## Rattus norvegicus Zmynd8 (Zinc finger, MYND-type containing 8) [A0A0G2K9F7]

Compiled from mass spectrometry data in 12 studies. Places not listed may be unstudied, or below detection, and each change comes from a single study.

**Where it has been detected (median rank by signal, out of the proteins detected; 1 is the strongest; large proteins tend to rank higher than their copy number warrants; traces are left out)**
- R28 cells: rank 830 of 4200 (1 study)
- heart primordium: rank 1800 of 7200 (1 study)
- primitive heart tube: rank 2400 of 7100 (1 study)
- INS-1E cells: rank 3100 of 10000 (1 study)
- Sertoli cells: rank 2100 of 4400 (1 study)
- INS-1 cells: rank 3000 of 5000 (1 study)
- neurointermediate lobe of pituitary: rank 3800 of 7400 (2 studies, 2900 to 4600)
- frontal cortex: rank 4000 of 6700 (1 study)
- heart: rank 4300 of 6700 (1 study)
- NR8383 cells: rank 4200 of 6000 (1 study)
- bone marrow mesenchymal stromal cells: rank 4800 of 7300 (1 study)

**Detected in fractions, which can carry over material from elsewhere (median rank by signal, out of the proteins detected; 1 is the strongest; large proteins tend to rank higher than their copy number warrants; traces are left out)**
- INS-1E cells, nucleus: rank 830 of 9300 (1 study)
- INS-1E cells, membranes: rank 2600 of 9300 (1 study)

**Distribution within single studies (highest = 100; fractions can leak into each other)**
- fractions of INS-1E cells: nucleus 100, membranes 13, whole 12, cytoplasm 1

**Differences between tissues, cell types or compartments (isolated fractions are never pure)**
- cytoplasm vs total lysate — Rattus norvegicus INS-1E cells — 10× lower (n=3)
- nucleus vs total lysate — Rattus norvegicus INS-1E cells — 8.2× higher (n=3)

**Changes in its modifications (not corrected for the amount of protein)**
- S473 phosphorylation (A0A0G2K9F7): thapsigargin vs untreated — differentiated rat L6 myotubes — quantified only in thapsigargin (n=4)
- S481 phosphorylation (A0A0G2K9F7): hyperosmotic stress vs untreated — differentiated rat L6 myotubes — 2× lower (n=3)